## A0A384MDZ8, Alpha-aminoadipic semialdehyde dehydrogenase in Homo sapiens

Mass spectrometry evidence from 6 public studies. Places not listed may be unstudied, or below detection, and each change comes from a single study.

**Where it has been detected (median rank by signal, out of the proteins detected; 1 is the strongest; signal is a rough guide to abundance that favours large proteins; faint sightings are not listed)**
* breast milk [rank 130 of 460 (1 study)]
* GAMG cells [rank 850 of 7400 (1 study)]
* breast [rank 2400 of 7300 (1 study)]
* interventricular septum [rank 3500 of 5400 (1 study)]

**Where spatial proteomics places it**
* mitochondrion [HEK293 cells]

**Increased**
* day 20 of HC3X differentiation vs day 0 undifferentiated [human induced pluripotent stem cells undergoing hepatogenic differentiation]: 2.2× (n=4)

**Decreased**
* triple-negative breast tumor vs matched adjacent non-tumor tissue [surgically resected breast tissue from patients with triple-negative breast cancer]: 1.9× (n=9)